KCNA2 – Potassium voltage-gated channel subfamily A member 2, Homo sapiens

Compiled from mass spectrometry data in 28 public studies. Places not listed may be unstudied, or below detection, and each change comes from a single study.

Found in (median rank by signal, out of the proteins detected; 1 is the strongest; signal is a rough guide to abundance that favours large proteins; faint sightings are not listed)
premotor cortex | #770 of 3700 (1 study)
occipital cortex | #830 of 3800 (1 study)
parietal cortex | #860 of 3700 (1 study)
cerebral cortex | #1200 of 5500 (3 studies, 920 to 1500)
white matter | #1400 of 5200 (2 studies, 910 to 1900)
sensorimotor cortex | #1200 of 3200 (1 study)
substantia nigra | #1500 of 5000 (2 studies, 1100 to 1900)
brain | #1600 of 4700 (3 studies, 1500 to 3600)
temporal cortex | #1700 of 4800 (2 studies, 1400 to 2000)
frontal cortex | #1500 of 3700 (3 studies, 1400 to 2200)
prefrontal cortex | #2700 of 8500 (1 study)
motor cortex | #1800 of 3000 (1 study)
middle temporal gyrus | #1800 of 3200 (1 study)
cerebellum | #1900 of 3500 (4 studies, 1400 to 2400)
temporal lobe | #2000 of 3800 (1 study)
entorhinal cortex | #2600 of 4800 (1 study)
perirhinal cortex | #3100 of 4900 (1 study)
hippocampus | #3200 of 4700 (2 studies, 2800 to 3700)
CA1 region of hippocampus | #3600 of 5300 (1 study)
induced neurons | #5300 of 7600 (1 study)

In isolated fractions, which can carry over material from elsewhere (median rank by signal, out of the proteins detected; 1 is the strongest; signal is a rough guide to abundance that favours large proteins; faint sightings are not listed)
brain white matter, myelin | #180 of 4600 (1 study)
AMO-1 cells, cell surface | #480 of 2200 (1 study)
cerebral cortex, synaptoneurosomes | #1100 of 5400 (1 study)
spinal cord, synaptoneurosomes | #1600 of 5500 (1 study)

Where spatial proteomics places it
plasma membrane | iNeurons

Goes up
human iPSC-derived cells carrying doxycycline-inducible NGN2, cultured feeder-free; day 7 of neuronal induction vs undifferentiated iPSCs: quantified only in Day 7 neurons (n=3)
human iPSC-derived cells carrying doxycycline-inducible NGN2, cultured feeder-free; day 14 of neuronal induction vs undifferentiated iPSCs: quantified only in Day 14 neurons (n=3)

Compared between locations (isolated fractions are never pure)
Homo sapiens CD4+ T cells; membrane/organelle fraction vs cytosol, resting cells: 3.4x higher (n=3)
cortical brain tissue of healthy adult humans; isolated cerebral vessels vs bulk cortical tissue: 13x lower (n=4)